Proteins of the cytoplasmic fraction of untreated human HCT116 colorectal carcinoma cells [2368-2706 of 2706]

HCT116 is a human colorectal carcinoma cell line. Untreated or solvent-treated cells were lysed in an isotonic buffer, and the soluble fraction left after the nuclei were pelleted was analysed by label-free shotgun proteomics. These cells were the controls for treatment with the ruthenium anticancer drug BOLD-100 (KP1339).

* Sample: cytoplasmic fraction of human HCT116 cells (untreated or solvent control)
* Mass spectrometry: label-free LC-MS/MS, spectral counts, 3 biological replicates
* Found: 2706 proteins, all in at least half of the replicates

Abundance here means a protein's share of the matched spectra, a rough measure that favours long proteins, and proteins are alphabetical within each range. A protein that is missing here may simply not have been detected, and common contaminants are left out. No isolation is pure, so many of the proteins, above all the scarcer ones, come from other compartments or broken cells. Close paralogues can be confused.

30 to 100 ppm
BRISC complex subunit Abraxas 2 (ABRAXAS2); Arf-GAP with coiled-coil, ANK repeat and PH domain-containing protein 2 (ACAP2); Acyl-CoA-binding domain-containing protein 5 (ACBD5); Disintegrin and metalloproteinase domain-containing protein 15 (ADAM15); Protein argonaute-2 (AGO2); Adenylate kinase isoenzyme 6 (AK6); Proline-rich AKT1 substrate 1 (AKT1S1); Succinate-semialdehyde dehydrogenase, mitochondrial (ALDH5A1); Methylmalonate-semialdehyde/malonate-semialdehyde dehydrogenase [acylating], mitochondrial (ALDH6A1); Rabankyrin-5 (ANKFY1); Ankyrin repeat domain-containing protein 17 (ANKRD17); AP-1 complex subunit sigma-3 (AP1S3); ADP-ribosylation factor 5 (ARF5); ADP-ribosylation factor GTPase-activating protein 1 (ARFGAP1); Brefeldin A-inhibited guanine nucleotide-exchange protein 1 (ARFGEF1); Rho GTPase-activating protein 4 (ARHGAP4); Armadillo repeat-containing X-linked protein 3 (ARMCX3); Ankyrin repeat and SOCS box protein 6 (ASB6); Activating signal cointegrator 1 complex subunit 3 (ASCC3); Argininosuccinate lyase (ASL); ATP synthase mitochondrial F1 complex assembly factor 2 (ATPAF2).
Late secretory pathway protein AVL9 homolog (AVL9); BRISC and BRCA1-A complex member 2 (BABAM2); Breast cancer anti-estrogen resistance protein 1 (BCAR1); D-beta-hydroxybutyrate dehydrogenase, mitochondrial (BDH1); Biogenesis of lysosome-related organelles complex 1 subunit 2 (BLOC1S2); Golgi-resident adenosine 3',5'-bisphosphate 3'-phosphatase (BPNT2); UPF0696 protein C11orf68 (C11orf68); Protein C10 (C12orf57); UPF0489 protein C5orf22 (C5orf22); Caldesmon (CALD1); F-actin-uncapping protein LRRC16A (CARMIL1); Capping protein, Arp2/3 and myosin-I linker protein 2 (CARMIL2); Coiled-coil domain-containing protein 102A (CCDC102A); Coiled-coil domain-containing protein 25 (CCDC25); G2/mitotic-specific cyclin-B1 (CCNB1); Cdc42 effector protein 4 (CDC42EP4); Cyclin-dependent kinase 7 (CDK7); CDKN2AIP N-terminal-like protein (CDKN2AIPNL); Small ribosomal subunit protein mS37 (CHCHD1); Charged multivesicular body protein 2a (CHMP2A); Charged multivesicular body protein 6 (CHMP6).
Chromosome transmission fidelity protein 18 homolog (CHTF18); Inhibitor of nuclear factor kappa-B kinase subunit alpha (CHUK); CDGSH iron-sulfur domain-containing protein 2 (CISD2); Creatine kinase U-type, mitochondrial (CKMT1A); CCR4-NOT transcription complex subunit 2 (CNOT2); CCR4-NOT transcription complex subunit 9 (CNOT9); Bifunctional coenzyme A synthase (COASY); Conserved oligomeric Golgi complex subunit 1 (COG1); Conserved oligomeric Golgi complex subunit 4 (COG4); COMM domain-containing protein 2 (COMMD2); COMM domain-containing protein 3 (COMMD3); Ubiquinone biosynthesis O-methyltransferase, mitochondrial (COQ3); Ubiquinone biosynthesis protein COQ9, mitochondrial (COQ9); Serine/threonine-protein phosphatase CPPED1 (CPPED1); Cytokine receptor-like factor 3 (CRLF3); RNA polymerase II subunit A C-terminal domain phosphatase (CTDP1); Cullin-4A (CUL4A); Dystroglycan 1 (DAG1); Dynactin subunit 5 (DCTN5); DCN1-like protein 1 (DCUN1D1); Putative hydrolase DDAH2 (DDAH2).
Nucleolar RNA helicase 2 (DDX21); Diacylglycerol kinase alpha (DGKA); Pre-mRNA-splicing factor ATP-dependent RNA helicase DHX16 (DHX16); DIS3-like exonuclease 2 (DIS3L2); Disks large homolog 1 (DLG1); Dedicator of cytokinesis protein 7 (DOCK7); 2-(3-amino-3-carboxypropyl)histidine synthase subunit 2 (DPH2); Developmentally-regulated GTP-binding protein 2 (DRG2); Dual specificity protein phosphatase 4 (DUSP4); Nondiscriminating glutamyl-tRNA synthetase EARS2, mitochondrial (EARS2); Endothelial differentiation-related factor 1 (EDF1); EH domain-containing protein 2 (EHD2); Translation initiation factor eIF2B subunit delta (EIF2B4); Eukaryotic translation initiation factor 2D (EIF2D); ELAV-like protein 1 (ELAVL1); ER membrane protein complex subunit 1 (EMC1); Endoplasmic reticulum membrane protein complex subunit 7 (EMC7); Ribosomal RNA small subunit methyltransferase NEP1 (EMG1); Erbin (ERBIN); Endoplasmic reticulum-Golgi intermediate compartment protein 2 (ERGIC2); Endoplasmic reticulum-Golgi intermediate compartment protein 3 (ERGIC3).
Ethanolamine kinase 1 (ETNK1); Exosome complex component RRP40 (EXOSC3); Exosome complex component MTR3 (EXOSC6); Exosome complex component RRP43 (EXOSC8); Protein phosphatase EYA3 (EYA3); Protein FAM241B (FAM241B); Protein FAM50A (FAM50A); Protein FAM98A (FAM98A); FAST kinase domain-containing protein 2, mitochondrial (FASTKD2); FK506-binding protein 15 (FKBP15); FAD synthase (FLAD1); FAD-dependent oxidoreductase domain-containing protein 1 (FOXRED1); GA-binding protein alpha chain (GABPA); Cyclin-G-associated kinase (GAK); 2-amino-3-ketobutyrate coenzyme A ligase, mitochondrial (GCAT); Glutaryl-CoA dehydrogenase, mitochondrial (GCDH); ADP-ribosylation factor-binding protein GGA1 (GGA1); Gamma-glutamylaminecyclotransferase (GGACT); Glutaredoxin-related protein 5, mitochondrial (GLRX5); Guanine nucleotide-binding protein G(i) subunit alpha-3 (GNAI3); Guanine nucleotide-binding protein-like 3 (GNL3).
Glucosamine-6-phosphate deaminase 2 (GNPDA2); Golgin subfamily A member 3 (GOLGA3); Vesicle transport protein GOT1B (GOLT1B); Golgi SNAP receptor complex member 1 (GOSR1); GPN-loop GTPase 1 (GPN1); Probable glutathione peroxidase 8 (GPX8); Growth factor receptor-bound protein 7 (GRB7); Glycogen synthase kinase-3 beta (GSK3B); 5-taurinomethyluridine-[tRNA] synthase subunit GTPB3, mitochondrial (GTPBP3); Hepatoma-derived growth factor-related protein 2 (HDGFL2); Haloacid dehalogenase-like hydrolase domain-containing protein 2 (HDHD2); HEAT repeat-containing protein 3 (HEATR3); Heme-binding protein 1 (HEBP1); Probable E3 ubiquitin-protein ligase HERC4 (HERC4); Huntingtin-interacting protein 1-related protein (HIP1R); Histone PARylation factor 1 (HPF1); Heat shock factor protein 1 (HSF1); Heat shock 70 kDa protein 12A (HSPA12A); Heat shock 70 kDa protein 13 (HSPA13); Inhibitor of nuclear factor kappa-B kinase-interacting protein (IKBIP); Importin-8 (IPO8).
Interferon regulatory factor 2-binding protein 2 (IRF2BP2); Iron-sulfur cluster assembly enzyme ISCU (ISCU); BTB/POZ domain-containing protein KCTD5 (KCTD5); KH domain-containing, RNA-binding, signal transduction-associated protein 1 (KHDRBS1); Kinesin-like protein KIF15 (KIF15); Kinesin-like protein KIF2C (KIF2C); Kelch domain-containing protein 4 (KLHDC4); Laminin subunit beta-1 (LAMB1); LIM domain-containing protein 1 (LIMD1); Protein LRATD2 (LRATD2); Leucine-rich repeat-containing protein 40 (LRRC40); Leucine-rich repeat flightless-interacting protein 2 (LRRFIP2); Protein LZIC (LZIC); MAP kinase-activated protein kinase 3 (MAPKAPK3); E3 ubiquitin-protein ligase MARCHF5 (MARCHF5); Matrin-3 (MATR3); Midkine (MDK); eEF1A lysine and N-terminal methyltransferase (METTL13); Mitofusin-2 (MFN2); Melanoma inhibitory activity protein 2 (MIA2); Proliferation marker protein Ki-67 (MKI67).
Myelin protein zero-like protein 1 (MPZL1); MORF4 family-associated protein 1 (MRFAP1); rRNA methyltransferase 1, mitochondrial (MRM1); Large ribosomal subunit protein mL43 (MRPL43); Small ribosomal subunit protein uS15m (MRPS15); ATP synthase F(0) complex subunit 8 (MT-ATP8); NADH-ubiquinone oxidoreductase chain 5 (MT-ND5); Transcription termination factor 3, mitochondrial (MTERF3); Exosome RNA helicase MTR4 (MTREX); Metaxin-2 (MTX2); Unconventional myosin-Vb (MYO5B); NAD kinase 2, mitochondrial (NADK2); H/ACA ribonucleoprotein complex non-core subunit NAF1 (NAF1); N-acetyl-D-glucosamine kinase (NAGK); NADH dehydrogenase [ubiquinone] 1 alpha subcomplex subunit 6 (NDUFA6); NADH dehydrogenase [ubiquinone] 1 alpha subcomplex assembly factor 2 (NDUFAF2); NADH dehydrogenase [ubiquinone] 1 beta subcomplex subunit 1 (NDUFB1); Nectin-2 (NECTIN2); Negative elongation factor A (NELFA); Ribosome quality control complex subunit NEMF (NEMF); Nuclear transcription factor Y subunit gamma (NFYC).
Nuclear receptor-binding factor 2 (NRBF2); Nucleotide triphosphate diphosphatase NUDT15 (NUDT15); Diphosphoinositol polyphosphate phosphohydrolase 1 (NUDT3); Nuclear pore membrane glycoprotein 210 (NUP210); Nucleoporin Nup43 (NUP43); UDP-N-acetylglucosamine--peptide N-acetylglucosaminyltransferase 110 kDa subunit (OGT); Oxysterol-binding protein-related protein 10 (OSBPL10); Mitochondrial inner membrane protein OXA1L (OXA1L); Protein kinase C and casein kinase substrate in neurons protein 3 (PACSIN3); Palladin (PALLD); 4'-phosphopantetheine phosphatase (PANK4); Pyruvate carboxylase, mitochondrial (PC); Propionyl-CoA carboxylase beta chain, mitochondrial (PCCB); Peflin (PEF1); 6-phosphofructo-2-kinase/fructose-2,6-bisphosphatase 3 (PFKFB3); 6-phosphofructo-2-kinase/fructose-2,6-bisphosphatase 4 (PFKFB4); GPI-anchor transamidase component PIGT (PIGT); Plakophilin-3 (PKP3); 1-phosphatidylinositol 4,5-bisphosphate phosphodiesterase gamma-2 (PLCG2); 5'-3' exonuclease PLD3 (PLD3); GDP-fucose protein O-fucosyltransferase 1 (POFUT1).
DNA polymerase delta subunit 2 (POLD2); DNA polymerase delta subunit 3 (POLD3); DNA-directed RNA polymerase II subunit GRINL1A, isoforms 4/5 (POLR2M); Protein O-mannose kinase (POMK); Liprin-alpha-1 (PPFIA1); Peptidyl-prolyl cis-trans isomerase-like 1 (PPIL1); Protein phosphatase 1A (PPM1A); Nuclear inhibitor of protein phosphatase 1 (PPP1R8); Serine/threonine-protein phosphatase 4 regulatory subunit 2 (PPP4R2); Prolyl endopeptidase-like (PREPL); DNA primase large subunit (PRIM2); cAMP-dependent protein kinase catalytic subunit beta (PRKACB); 5'-AMP-activated protein kinase subunit gamma-1 (PRKAG1); Serine/threonine-protein kinase D2 (PRKD2); Protein arginine N-methyltransferase 3 (PRMT3); Mitochondrial ribonuclease P catalytic subunit (PRORP); U4/U6 small nuclear ribonucleoprotein Prp31 (PRPF31); Phosphatidylserine synthase 2 (PTDSS2); Prostaglandin reductase 2 (PTGR2); Phosphatidylglycerophosphatase and protein-tyrosine phosphatase 1 (PTPMT1); Probable oxidoreductase PXDNL (PXDNL).
Pyrroline-5-carboxylate reductase 3 (PYCR3); Glutamyl-tRNA(Gln) amidotransferase subunit A, mitochondrial (QRSL1); Queuine tRNA-ribosyltransferase accessory subunit 2 (QTRT2); Ras-related protein Rab-13 (RAB13); Rab3 GTPase-activating protein non-catalytic subunit (RAB3GAP2); Ras-related protein Rab-8A (RAB8A); Geranylgeranyl transferase type-2 subunit beta (RABGGTB); Rab-like protein 6 (RABL6); Rho-related GTP-binding protein RhoF (RHOF); Antiviral innate immune response receptor RIG-I (RIGI); Serine/threonine-protein kinase RIO1 (RIOK1); RING finger protein 214 (RNF214); mRNA-capping enzyme (RNGTT); Ribosomal protein S6 kinase alpha-5 (RPS6KA5); Sterile alpha motif domain-containing protein 9 (SAMD9); Sorting and assembly machinery component 50 homolog (SAMM50); SR-related and CTD-associated factor 8 (SCAF8); SEC14-like protein 2 (SEC14L2); Translocation protein SEC63 homolog (SEC63); Splicing factor 3B subunit 4 (SF3B4); SH2 domain-containing protein 4A (SH2D4A).
Adapter SH3BGRL (SH3BGRL); Sialate O-acetylesterase (SIAE); Nucleotide exchange factor SIL1 (SIL1); Monocarboxylate transporter 1 (SLC16A1); Mitochondrial thiamine pyrophosphate carrier (SLC25A19); Choline transporter-like protein 1 (SLC44A1); STE20-like serine/threonine-protein kinase (SLK); Survival motor neuron protein (SMN1); Protein-lysine N-trimethyltransferase SMYD5 (SMYD5); U1 small nuclear ribonucleoprotein A (SNRPA); Transcription factor SOX-9 (SOX9); Kunitz-type protease inhibitor 2 (SPINT2); Serine/arginine-rich splicing factor 2 (SRSF2); Sulfiredoxin-1 (SRXN1); RNA polymerase II subunit A C-terminal domain phosphatase SSU72 (SSU72); STAM-binding protein (STAMBP); Stromal interaction molecule 1 (STIM1); Serine/threonine-protein kinase 10 (STK10); Striatin-4 (STRN4); Syntaxin-binding protein 1 (STXBP1); Transcription elongation factor SPT6 (SUPT6H).
ATP-dependent RNA helicase SUPV3L1, mitochondrial (SUPV3L1); Symplekin (SYMPK); Transcription elongation regulator 1 (TCERG1); Dimethyladenosine transferase 1, mitochondrial (TFB1M); Threonine synthase-like 1 (THNSL1); Cytotoxic granule associated RNA binding protein TIA1 (TIA1); Tumor necrosis factor alpha-induced protein 2 (TNFAIP2); Quinone oxidoreductase PIG3 (TP53I3); EKC/KEOPS complex subunit TP53RK (TP53RK); Tumor protein D53 (TPD52L1); E3 ubiquitin-protein ligase TRIM65 (TRIM65); TRIO and F-actin-binding protein (TRIOBP); E3 ubiquitin-protein ligase TRIP12 (TRIP12); tRNA (uracil-5-)-methyltransferase homolog A (TRMT2A); tRNA (guanine(37)-N(1))-methyltransferase (TRMT5); Pseudouridylate synthase TRUB1 (TRUB1); TSC22 domain family protein 4 (TSC22D4); Tetratricopeptide repeat protein 27 (TTC27); TELO2-interacting protein 1 homolog (TTI1); Alpha-taxilin (TXLNA); Ubiquitin-associated domain-containing protein 2 (UBAC2).
Ubiquitin-protein ligase E3C (UBE3C); Ubiquitin conjugation factor E4 A (UBE4A); Ubiquilin-4 (UBQLN4); E3 ubiquitin-protein ligase UBR5 (UBR5); 2-hydroxyacylsphingosine 1-beta-galactosyltransferase (UGT8); Regulator of nonsense transcripts 2 (UPF2); Ubiquinol-cytochrome c reductase complex assembly factor 2 (UQCC2); Ubiquitin carboxyl-terminal hydrolase 4 (USP4); Spermatogenesis-defective protein 39 homolog (VIPAS39); Vacuolar protein sorting-associated protein 37B (VPS37B); WD repeat-containing protein 11 (WDR11); tRNA (guanine-N(7)-)-methyltransferase non-catalytic subunit WDR4 (WDR4); WD repeat-containing protein 82 (WDR82); Exportin-4 (XPO4); DNA repair protein XRCC1 (XRCC1); ATP-dependent zinc metalloprotease YME1L1 (YME1L1); Zinc finger protein 185 (ZNF185); BUB3-interacting and GLEBS motif-containing protein ZNF207 (ZNF207); Zinc finger protein 428 (ZNF428); Zinc finger protein 787 (ZNF787).

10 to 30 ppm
Adenosine deaminase (ADA); A-kinase anchor protein 8-like (AKAP8L); Serine/threonine-protein kinase A-Raf (ARAF); V-type proton ATPase subunit S1 (ATP6AP1); Lipid droplet-regulating VLDL assembly factor AUP1 (AUP1); Cyclin-dependent kinase 6 (CDK6); Conserved oligomeric Golgi complex subunit 2 (COG2); 2-methoxy-6-polyprenyl-1,4-benzoquinol methylase, mitochondrial (COQ5); Cytochrome P450 4F11 (CYP4F11); DnaJ homolog subfamily C member 10 (DNAJC10); DnaJ homolog subfamily C member 5 (DNAJC5); Enhancer of mRNA-decapping protein 3 (EDC3).
Erythroid differentiation-related factor 1 (EDRF1); Very long chain fatty acid elongase 1 (ELOVL1); Band 4.1-like protein 1 (EPB41L1); Bifunctional epoxide hydrolase 2 (EPHX2); GTPase Era, mitochondrial (ERAL1); Gigaxonin (GAN); Kinesin-like protein KIF2A (KIF2A); MAP7 domain-containing protein 1 (MAP7D1); Small ribosomal subunit protein bS6m (MRPS6); Mitochondrial peptide methionine sulfoxide reductase (MSRA); Oxysterol-binding protein-related protein 3 (OSBPL3); Serine/threonine-protein kinase PAK 4 (PAK4).
PCI domain-containing protein 2 (PCID2); DNA-directed RNA polymerases I, II, and III subunit RPABC1 (POLR2E); Serine/threonine-protein phosphatase 4 regulatory subunit 3B (PPP4R3B); PC4 and SFRS1-interacting protein (PSIP1); Prostaglandin reductase 3 (PTGR3); Protein tyrosine phosphatase type IVA 2 (PTP4A2); Ras-related protein Rab-12 (RAB12); Ras GTPase-activating protein 1 (RASA1); Putative RNA polymerase II subunit B1 CTD phosphatase RPAP2 (RPAP2); Ribosomal L1 domain-containing protein 1 (RSL1D1); SAP30-binding protein (SAP30BP); Scavenger receptor class B member 1 (SCARB1).
SH3 and PX domain-containing protein 2B (SH3PXD2B); Electrogenic aspartate/glutamate antiporter SLC25A13, mitochondrial (SLC25A13); Long-chain fatty acid transport protein 2 (SLC27A2); Syntaxin-5 (STX5); Nucleoprotein TPR (TPR); Trafficking protein particle complex subunit 1 (TRAPPC1); Mitochondrial tRNA-specific 2-thiouridylase 1 (TRMU); Terminal uridylyltransferase 7 (TUT7); WW domain-binding protein 4 (WBP4); AN1-type zinc finger protein 2B (ZFAND2B).